== Protein composition of the soluble fraction of Synechocystis sp. PCC 6803 grown without NaCl (rows 1–408 of 816) ==

Synechocystis sp. PCC 6803 cells grown in NaCl-free BG11 were broken with glass beads and the extract was centrifuged at high speed. The bluish supernatant, containing cytoplasmic and lumenal soluble proteins as well as detached phycobilisome proteins, was analysed.

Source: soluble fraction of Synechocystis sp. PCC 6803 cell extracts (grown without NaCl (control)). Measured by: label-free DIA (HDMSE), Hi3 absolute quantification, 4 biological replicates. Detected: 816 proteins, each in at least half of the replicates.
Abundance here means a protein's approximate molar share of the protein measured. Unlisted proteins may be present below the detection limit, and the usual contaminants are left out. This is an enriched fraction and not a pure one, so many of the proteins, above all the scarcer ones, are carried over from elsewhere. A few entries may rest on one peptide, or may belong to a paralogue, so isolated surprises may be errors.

cpcA (C-phycocyanin alpha subunit): 9.4%; cpcB (C-phycocyanin beta subunit): 5.4%; apcA (Allophycocyanin alpha chain): 3.9%; apcB (Allophycocyanin beta chain): 3.1%; cbbS (Ribulose bisphosphate carboxylase small subunit): 2.3%; cpcD (Phycobilisome 8.9 kDa linker polypeptide, phycocyanin-associated, rod): 1.8%; glnA (Glutamine synthetase): 1.7%; psbU (Photosystem II extrinsic protein U): 1.7%; cbbL (Ribulose bisphosphate carboxylase large chain): 1.6%.
psbV (Photosystem II extrinsic protein V): 1.6%; petE (Plastocyanin): 1.3%; cpcG (Phycobilisome rod-core linker polypeptide CpcG): 1.1%; ccmK2 (Carboxysome shell protein CcmK2): 0.99%; sodB (Superoxide dismutase [Fe]): 0.99%; cpcC1 (Phycobilisome 32.1 kDa linker polypeptide, phycocyanin-associated, rod 1): 0.94%; sll1070 (Transketolase (EC 2.2.1.1)): 0.94%; apcD (Allophycocyanin subunit alpha-B): 0.88%; trxA (Thioredoxin): 0.84%.
atpD (ATP synthase subunit beta): 0.77%; apcF (Allophycocyanin subunit beta-18): 0.74%; slr0333 (Slr0333 protein): 0.73%; tuf (Elongation factor Tu): 0.68%; psbO (Photosystem II extrinsic protein O): 0.67%; slr1198 (Rehydrin): 0.61%; sll1873 (Sll1873 protein): 0.61%; fbaA (Fructose-bisphosphate aldolase class 2): 0.59%; slr0447 (Negative aliphatic amidase regulator): 0.56%.
slr1722 (IMP dehydrogenase subunit): 0.54%; rplA (Large ribosomal subunit protein uL1): 0.51%; gap2 (Glyceraldehyde-3-phosphate dehydrogenase 2): 0.5%; sll1583 (DNA ligase): 0.49%; groEL1 (Chaperonin GroEL 1): 0.47%; ssl3364 (Ssl3364 protein): 0.47%; grpE (Protein GrpE): 0.46%; bfrA (Bacterial ferritin): 0.45%; psaD (Photosystem I reaction center subunit II): 0.45%.
sll1130 (Sll1130 protein): 0.45%; eno (Enolase): 0.44%; slr1852 (Slr1852 protein): 0.43%; dnaK2 (Chaperone protein DnaK2): 0.42%; hemF (Oxygen-dependent coproporphyrinogen-III oxidase): 0.42%; cpcC2 (Phycobilisome 32.1 kDa linker polypeptide, phycocyanin-associated, rod 2): 0.4%; sll1621 (Peroxiredoxin sll1621): 0.4%; atpA (ATP synthase subunit alpha): 0.39%; mrgA (Protein MrgA): 0.38%.
rpsG (Small ribosomal subunit protein uS7): 0.36%; hup (DNA-binding protein HU): 0.36%; sll1762 (Sll1762 protein): 0.36%; sll0529 (Sll0529 protein): 0.35%; hemE (Uroporphyrinogen decarboxylase): 0.34%; slr0453 (Probable phosphoketolase): 0.32%; slr2094 (D-fructose 1,6-bisphosphatase class 2/sedoheptulose 1,7-bisphosphatase): 0.32%; ppa (Inorganic pyrophosphatase): 0.32%; sll1307 (Sll1307 protein): 0.32%.
sll1559 (Soluble hydrogenase 42 kD subunit): 0.32%; rplF (Large ribosomal subunit protein uL6): 0.31%; slr1751 (Carboxyl-terminal protease): 0.31%; slr1273 (Slr1273 protein): 0.3%; petH (Ferredoxin--NADP reductase): 0.29%; nrtA (Nitrate/nitrite binding protein NrtA): 0.29%; gnd (6-phosphogluconate dehydrogenase, decarboxylating): 0.29%; ilvC (Ketol-acid reductoisomerase (NADP(+))): 0.27%; slr1251 (Peptidyl-prolyl cis-trans isomerase slr1251): 0.27%.
frr (Ribosome-recycling factor): 0.27%; ilvD (Dihydroxy-acid dehydratase): 0.27%; ilvE (Probable branched-chain-amino-acid aminotransferase): 0.27%; groEL2 (Chaperonin GroEL 2): 0.26%; ahcY (Adenosylhomocysteinase): 0.26%; slr0923 (Probable small ribosomal subunit protein cS23): 0.26%; sll0822 (Sll0822 protein): 0.26%; pgk (Phosphoglycerate kinase): 0.26%; pgi (Glucose-6-phosphate isomerase): 0.26%.
rpsR (Small ribosomal subunit protein bS18): 0.25%; rpsM (Small ribosomal subunit protein uS13): 0.25%; bfrB (Bacterioferritin BfrB): 0.25%; sll1338 (Sll1338 protein): 0.24%; slr1847 (Nucleoid-associated protein slr1847): 0.24%; pnp (Polyribonucleotide nucleotidyltransferase): 0.24%; slr0476 (Slr0476 protein): 0.23%; glgC (Glucose-1-phosphate adenylyltransferase): 0.23%; sll1785 (Sll1785 protein): 0.23%.
tig (Trigger factor): 0.23%; ccmK1 (Carboxysome shell protein CcmK1): 0.23%; dapL (LL-diaminopimelate aminotransferase): 0.22%; slr0172 (IMP dehydrogenase): 0.21%; rpsE (Small ribosomal subunit protein uS5): 0.21%; hemL (Glutamate-1-semialdehyde 2,1-aminomutase): 0.21%; hemB (Delta-aminolevulinic acid dehydratase): 0.21%; cynS (Cyanate hydratase): 0.2%; slr0898 (Ferredoxin--nitrite reductase): 0.2%.
metK (S-adenosylmethionine synthase): 0.2%; tpiA (Triosephosphate isomerase): 0.2%; rpmC (Large ribosomal subunit protein uL29): 0.19%; rpoA (DNA-directed RNA polymerase subunit alpha): 0.19%; slr1854 (Slr1854 protein): 0.19%; rplE (Large ribosomal subunit protein uL5): 0.19%; psaE (Photosystem I reaction center subunit IV): 0.19%; slr1855 (Slr1855 protein): 0.19%; pepA (Probable cytosol aminopeptidase): 0.18%.
rpsJ (Small ribosomal subunit protein uS10): 0.18%; ndk (Nucleoside diphosphate kinase): 0.18%; efp (Elongation factor P): 0.18%; rplM (Large ribosomal subunit protein uL13): 0.18%; rpsI (Small ribosomal subunit protein uS9): 0.18%; rpsQ (Small ribosomal subunit protein uS17): 0.18%; rplI (Large ribosomal subunit protein bL9): 0.18%; rpsP (Small ribosomal subunit protein bS16): 0.18%; gpx2 (Hydroperoxy fatty acid reductase Gpx2): 0.18%.
vipp1 (Membrane-associated protein Vipp1): 0.17%; drgA (Protein DrgA): 0.17%; slr1600 (Slr1600 protein): 0.17%; prk (Phosphoribulokinase): 0.17%; rpoZ (DNA-directed RNA polymerase subunit omega): 0.17%; sll1654 (Universal stress protein Sll1654): 0.17%; rpsH (Small ribosomal subunit protein uS8): 0.16%; sll0837 (Sll0837 protein): 0.16%; atpC (ATP synthase epsilon chain): 0.16%.
glnB (Nitrogen regulatory protein P-II): 0.16%; psbQ (CyanoQ): 0.16%; rpiA (Ribose-5-phosphate isomerase A): 0.16%; sat (Sulfate adenylyltransferase): 0.16%; rplL (Large ribosomal subunit protein bL12): 0.16%; ssr1528 (Ssr1528 protein): 0.16%; rplU (Large ribosomal subunit protein bL21): 0.16%; ssl0467 (Ssl0467 protein): 0.16%; lpdA (Dihydrolipoyl dehydrogenase): 0.16%.
icd (Isocitrate dehydrogenase [NADP]): 0.16%; lexA (Transcription regulator LexA): 0.16%; rplB (Large ribosomal subunit protein uL2): 0.15%; slr0708 (Slr0708 protein): 0.15%; tal (Transaldolase): 0.15%; sll0408 (Putative thylakoid lumen peptidyl-prolyl cis-trans isomerase sll0408): 0.15%; sll0173 (Virginiamycin B lyase (EC 4.2.99.-) (Streptogramin B lyase)): 0.15%; sll1298 (Putative carboxymethylenebutenolidase): 0.15%; rpsF (Small ribosomal subunit protein bS6): 0.15%.
sll1663 (Sll1663 protein): 0.15%; rpsD (Small ribosomal subunit protein uS4): 0.15%; sll1784 (Sll1784 protein): 0.15%; sll0359 (Sll0359 protein): 0.15%; folE (GTP cyclohydrolase 1): 0.15%; slr1859 (Anti-sigma factor antagonist): 0.15%; slr2144 (Slr2144 protein): 0.14%; rpe (Ribulose-phosphate 3-epimerase): 0.14%; sll0588 (Sll0588 protein): 0.14%.
rplX (Large ribosomal subunit protein uL24): 0.14%; slr1853 (Slr1853 protein): 0.14%; slr0729 (Thylakoid-associated protein slr0729): 0.14%; psb28 (Photosystem II reaction center Psb28 protein): 0.14%; rplO (Large ribosomal subunit protein uL15): 0.14%; rplC (Large ribosomal subunit protein uL3): 0.14%; slr1367 (Alpha-1,4 glucan phosphorylase (EC 2.4.1.1)): 0.14%; slr0193 (RNA-binding protein): 0.13%; adk1 (Adenylate kinase 1): 0.13%.
sll1188 (Sll1188 protein): 0.13%; sll5034 (Sll5034 protein): 0.13%; sll0051 (Sll0051 protein): 0.13%; psaC (Photosystem I iron-sulfur center): 0.13%; slr2004 (Slr2004 protein): 0.13%; ssl0242 (Ssl0242 protein): 0.12%; sll1771 (Sll1771 protein): 0.12%; sepF (Cell division protein SepF): 0.12%; sll1835 (Sll1835 protein): 0.12%.
argC (N-acetyl-gamma-glutamyl-phosphate reductase): 0.12%; sll0039 (CheY subfamily): 0.12%; slr1970 (Slr1970 protein): 0.12%; groES (Co-chaperonin GroES): 0.12%; hemC (Porphobilinogen deaminase): 0.12%; slr1506 (Slr1506 protein): 0.12%; gap1 (Glyceraldehyde-3-phosphate dehydrogenase 1): 0.12%; slr1780 (Ycf54-like protein): 0.12%; slr1160 (Slr1160 protein): 0.12%.
rplN (Large ribosomal subunit protein uL14): 0.12%; zwf (Glucose-6-phosphate 1-dehydrogenase): 0.12%; purB (Adenylosuccinate lyase): 0.12%; sll1665 (Sll1665 protein): 0.12%; ssr2998 (Ssr2998 protein): 0.12%; sll1694 (General secretion pathway protein G): 0.12%; sll1830 (Sll1830 protein): 0.12%; sll1837 (Sll1837 protein): 0.11%; rpoB (DNA-directed RNA polymerase subunit beta): 0.11%.
slr0821 (Putative sulfur carrier protein slr0821): 0.11%; ndhI (NAD(P)H-quinone oxidoreductase subunit I): 0.11%; slr0605 (Slr0605 protein): 0.11%; slr1744 (N-acetylmuramoyl-L-alanine amidase): 0.11%; glgP (Glycogen phosphorylase): 0.11%; rplW (Large ribosomal subunit protein uL23): 0.11%; atpG (ATP synthase gamma chain): 0.1%; rpoC2 (DNA-directed RNA polymerase subunit beta'): 0.1%; katG (Catalase-peroxidase): 0.1%.
carB (Carbamoyl phosphate synthase large chain): 0.1%; rplR (Large ribosomal subunit protein uL18): 0.1%; rpsK (Small ribosomal subunit protein uS11): 0.1%; slr0038 (Slr0038 protein): 0.1%; ssl0352 (Ssl0352 protein): 0.099%; sll1979 (Sll1979 protein): 0.099%; slr1406 (Slr1406 protein): 0.099%; argF (Ornithine carbamoyltransferase): 0.098%; phaP (Phasin PhaP): 0.097%.
gabD (Probable succinate-semialdehyde dehydrogenase [NADP(+)]): 0.096%; slr0151 (Slr0151 protein): 0.095%; sll1358 (Sll1358 protein): 0.095%; gatC (Glutamyl-tRNA(Gln) amidotransferase subunit C): 0.095%; dapA (4-hydroxy-tetrahydrodipicolinate synthase): 0.093%; glyA (Serine hydroxymethyltransferase): 0.092%; tsf (Elongation factor Ts): 0.092%; rpoC1 (DNA-directed RNA polymerase subunit gamma): 0.092%; argD (Acetylornithine aminotransferase): 0.092%.
proS (Proline--tRNA ligase): 0.092%; fabF (3-oxoacyl-[acyl-carrier-protein] synthase 2): 0.09%; gcvH (Glycine cleavage system H protein): 0.09%; sll0860 (Sll0860 protein): 0.088%; sll1783 (Uncharacterized protein sll1783): 0.087%; hisC (Histidinol-phosphate aminotransferase): 0.087%; aspC (Aspartate aminotransferase): 0.087%; slr1666 (Pleiotropic regulatory protein): 0.087%; sll0172 (Sll0172 protein): 0.086%.
sll1212 (GDP-mannose 4,6-dehydratase (EC 4.2.1.47) (GDP-D-mannose dehydratase)): 0.086%; slr1220 (Slr1220 protein): 0.085%; apcE (Phycobiliprotein ApcE): 0.085%; sll0395 (Sll0395 protein): 0.085%; sll0982 (Uncharacterized thylakoid-associated protein sll0982): 0.085%; ureC (Urease subunit alpha): 0.085%; slr0058 (Slr0058 protein): 0.085%; argJ (Arginine biosynthesis bifunctional protein ArgJ): 0.085%; slr1828 (Ferredoxin): 0.084%.
slr2005 (Slr2005 protein): 0.084%; proC (Pyrroline-5-carboxylate reductase): 0.084%; slr0483 (Slr0483 protein): 0.084%; slr1846 (Uncharacterized monothiol glutaredoxin ycf64-like): 0.083%; ssb (Single-stranded DNA-binding protein 1): 0.083%; slr1909 (NarL subfamily): 0.083%; sll1305 (Sll1305 protein): 0.082%; sll1306 (Sll1306 protein): 0.082%; rps1b (Small ribosomal subunit protein bS1B): 0.082%.
rps1A (Small ribosomal subunit protein bS1A): 0.081%; thrC (Threonine synthase): 0.081%; slr1234 (Uncharacterized HIT-like protein slr1234): 0.081%; slr0416 (Slr0416 protein): 0.08%; slr1161 (Slr1161 protein): 0.079%; sll0320 (Ribonuclease D): 0.079%; sll0712 (Cysteine synthase): 0.079%; rplD (Large ribosomal subunit protein uL4): 0.079%; sll0293 (Sll0293 protein): 0.078%.
sll5080 (Non-heme chloroperoxidase): 0.078%; sll1491 (Uncharacterized WD repeat-containing protein sll1491): 0.077%; ssl2595 (Ssl2595 protein): 0.077%; leuB (3-isopropylmalate dehydrogenase): 0.076%; acsA (Acetyl-coenzyme A synthetase): 0.076%; slr0841 (Slr0841 protein): 0.076%; rplK (Large ribosomal subunit protein uL11): 0.075%; slr1139 (Thioredoxin-like protein slr1139): 0.075%; slr0659 (Oligopeptidase A): 0.074%.
glgB (1,4-alpha-glucan branching enzyme GlgB): 0.074%; futA2 (Iron uptake protein A2): 0.074%; rpmB (Large ribosomal subunit protein bL28): 0.074%; ssr3122 (Uncharacterized protein ssr3122): 0.073%; argH (Argininosuccinate lyase): 0.073%; gltS (Ferredoxin-dependent glutamate synthase 2): 0.073%; rpsT (Small ribosomal subunit protein bS20): 0.073%; mtnP (S-methyl-5'-thioadenosine phosphorylase): 0.073%; sll1981 (Acetolactate synthase): 0.072%.
rpsO (Small ribosomal subunit protein uS15): 0.072%; slr0721 (Malic enzyme): 0.071%; purD (Phosphoribosylamine--glycine ligase): 0.071%; rpsB (Small ribosomal subunit protein uS2): 0.071%; slr1841 (Slr1841 protein): 0.071%; sll0230 (UPF0045 protein sll0230): 0.071%; sll1911 (Sll1911 protein): 0.07%; cpcS2 (Chromophore lyase CpcS/CpeS 2): 0.07%; sll0042 (Methyl-accepting chemotaxis protein II): 0.069%.
slr0148 (Ferredoxin): 0.069%; sll1106 (Sll1106 protein): 0.069%; cysK (Cysteine synthase): 0.068%; slr0743 (Transcription termination/antitermination protein NusA): 0.067%; aroA (3-phosphoshikimate 1-carboxyvinyltransferase): 0.067%; sll0274 (Sll0274 protein): 0.067%; slr1233 (Succinate dehydrogenase flavoprotein subunit): 0.067%; ssr3341 (Ssr3341 protein): 0.066%; rpsL (Small ribosomal subunit protein uS12): 0.066%.
ssr2857 (Ssr2857 protein): 0.066%; slr1140 (3-amino-5-hydroxybenzoic acid synthase): 0.065%; acnB (Aconitate hydratase B): 0.065%; rplP (Large ribosomal subunit protein uL16): 0.065%; sll1769 (Thylakoid protein sll1769): 0.062%; ssl1972 (UPF0367 protein ssl1972): 0.062%; sll1380 (Sll1380 protein): 0.062%; slr1150 (Slr1150 protein): 0.061%; slr0848 (Slr0848 protein): 0.06%.
ccmM (Carboxysome assembly protein CcmM): 0.06%; dapF (Diaminopimelate epimerase): 0.06%; rplY (Large ribosomal subunit protein bL25): 0.06%; slr0431 (Slr0431 protein): 0.06%; leuD (3-isopropylmalate dehydratase small subunit): 0.06%; sll1667 (Mitochondrial outer membrane 72K protein): 0.06%; fusA (Elongation factor G 1): 0.06%; frmA (S-(hydroxymethyl)glutathione dehydrogenase): 0.059%; sll0915 (Protease): 0.059%.
slr0073 (Sensory transduction histidine kinase): 0.058%; psaF (Photosystem I reaction center subunit III): 0.058%; acpP (Acyl carrier protein): 0.057%; slr0559 (Periplasmic binding protein of ABC transporter for natural amino acids): 0.057%; serA (D-3-phosphoglycerate dehydrogenase): 0.057%; slr1020 (Sulfolipid biosynthesis protein SqdB): 0.057%; valS (Valine--tRNA ligase): 0.056%; slr0250 (Slr0250 protein): 0.056%; sll1089 (Sll1089 protein): 0.056%.
sll0934 (Carboxysome formation protein): 0.056%; sll0006 (Aspartate aminotransferase): 0.056%; gdhA (NADP-specific glutamate dehydrogenase): 0.056%; cpcT (Chromophore lyase CpcT/CpeT): 0.055%; rpsN (Small ribosomal subunit protein uS14): 0.054%; psbE (Cytochrome b559 subunit alpha): 0.054%; thiC (Phosphomethylpyrimidine synthase): 0.054%; ssl0461 (Uncharacterized protein ssl0461): 0.054%; slr0600 (Slr0600 protein): 0.054%.
sll0064 (Sll0064 protein): 0.054%; purH (Bifunctional purine biosynthesis protein PurH): 0.054%; sll1863 (Sll1863 protein): 0.054%; psaL (Photosystem I reaction center subunit XI): 0.053%; cpcS1 (Chromophore lyase CpcS/CpeS 1): 0.053%; slr0420 (Slr0420 protein): 0.053%; pdxJ (Pyridoxine 5'-phosphate synthase): 0.052%; ndhH (NAD(P)H-quinone oxidoreductase subunit H): 0.052%; sll0422 (Isoaspartyl peptidase/L-asparaginase): 0.051%.
slr1761 (Peptidyl-prolyl cis-trans isomerase (EC 5.2.1.8)): 0.051%; ssr0693 (Ssr0693 protein): 0.051%; slr0924 (Slr0924 protein): 0.051%; slr0147 (Slr0147 protein): 0.051%; rpsC (Small ribosomal subunit protein uS3): 0.051%; psaB (Photosystem I P700 chlorophyll a apoprotein A2): 0.05%; ssl2717 (Ssl2717 protein): 0.05%; phaB (Acetoacetyl-CoA reductase): 0.05%; ycf3 (Photosystem I assembly protein Ycf3): 0.05%.
ssl2667 (NifU protein): 0.05%; ureB (Urease subunit beta): 0.049%; malQ (4-alpha-glucanotransferase): 0.049%; slr1437 (Slr1437 protein): 0.049%; slr0001 (Slr0001 protein): 0.048%; rre1 (Response regulator Rre1): 0.048%; ycf4 (Photosystem I assembly protein Ycf4): 0.048%; slr1877 (5-oxo-1,2,5-tricarboxilic-3-penten acid decarboxilase/isomer): 0.048%; sll0886 (Sll0886 protein): 0.047%.
sll0301 (Sll0301 protein): 0.047%; sll1620 (Sll1620 protein): 0.047%; trpE (Anthranilate synthase component 1): 0.047%; thyX (Flavin-dependent thymidylate synthase): 0.047%; folB (Probable dihydroneopterin aldolase): 0.047%; rplV (Large ribosomal subunit protein uL22): 0.046%; slr1438 (Slr1438 protein): 0.046%; carA (Carbamoyl phosphate synthase small chain): 0.046%; sll0735 (Sll0735 protein): 0.046%.
sll0781 (Sll0781 protein): 0.046%; atpH (ATP synthase subunit delta): 0.046%; ccmL (Carboxysome shell vertex protein CcmL): 0.045%; hpf (Ribosome hibernation promotion factor): 0.045%; por (Light-dependent protochlorophyllide reductase): 0.045%; rpmE (Large ribosomal subunit protein bL31): 0.044%; argG (Argininosuccinate synthase): 0.044%; ssr1853 (Ssr1853 protein): 0.043%; slr1915 (Slr1915 protein): 0.043%.
sll0858 (Sll0858 protein): 0.043%; sll0596 (Sll0596 protein): 0.043%; ribH (6,7-dimethyl-8-ribityllumazine synthase): 0.043%; sll0997 (Probable thylakoid lumen protein sll0997): 0.043%; sll0319 (Sll0319 protein): 0.043%; sll1314 (C4-dicarboxylase binding protein): 0.043%; slr0111 (Slr0111 protein): 0.043%; sll0601 (Deaminated glutathione amidase): 0.043%; slr1338 (Slr1338 protein): 0.042%.
fbp (Fructose-1,6-bisphosphatase class 1): 0.042%; glbN (Group 1 truncated hemoglobin GlbN): 0.042%; ndhM (NAD(P)H-quinone oxidoreductase subunit M): 0.042%; sll0185 (Sll0185 protein): 0.042%; rpsS (Small ribosomal subunit protein uS19): 0.041%; sll0426 (Sll0426 protein): 0.041%; gpx1 (Hydroperoxy fatty acid reductase gpx1): 0.041%; sll0623 (Sll0623 protein): 0.041%; slr0455 (Slr0455 protein): 0.041%.
pbsA1 (Heme oxygenase 1): 0.041%; sll0224 (Sll0224 protein): 0.04%; ssl2296 (Putative pterin-4-alpha-carbinolamine dehydratase): 0.04%; ssl2874 (Putative regulatory protein ssl2874): 0.04%; slr1958 (Slr1958 protein): 0.039%; atpF2 (ATP synthase subunit b'): 0.039%; infC (Translation initiation factor IF-3): 0.039%; sll0314 (Sll0314 protein): 0.039%; slr0376 (Slr0376 protein): 0.039%.
sll1775 (Sll1775 protein): 0.039%; ndhO (NAD(P)H-quinone oxidoreductase subunit O): 0.038%; slr1982 (CheY subfamily): 0.038%; sll1304 (Probable ketose 3-epimerase): 0.037%; infB (Translation initiation factor IF-2): 0.037%; slr0242 (Bacterioferritin comigratory protein): 0.037%; slr1034 (Thylakoid-associated single-stranded DNA-binding protein slr1034): 0.037%; slr0013 (Slr0013 protein): 0.037%; gltX (Glutamate--tRNA ligase): 0.037%.
slr0149 (Slr0149 protein): 0.036%; ftrC (Ferredoxin-thioredoxin reductase, catalytic chain): 0.036%; sll1182 (Cytochrome b6/f complex iron-sulfur subunit): 0.036%; slr1410 (Uncharacterized WD repeat-containing protein slr1410): 0.036%; slr1266 (Slr1266 protein): 0.036%; slr0782 (L-amino acid dehydrogenase): 0.036%; slr1900 (Slr1900 protein): 0.035%; pyrG (CTP synthase): 0.035%; lysA (Diaminopimelate decarboxylase): 0.035%.
slr1934 (Pyruvate dehydrogenase E1 component subunit alpha (EC 1.2.4.1)): 0.035%; gltB (Ferredoxin-dependent glutamate synthase 1): 0.034%; slr1940 (Slr1940 protein): 0.033%.

Phycocyanin and allophycocyanin subunits dominate, giving the fraction its blue colour, followed by RuBisCO, glutamine synthetase and the lumenal photosystem II proteins PsbU and PsbV. Iron superoxide dismutase, thioredoxin and chaperones such as GroEL1 and DnaK2 are also among the more abundant proteins.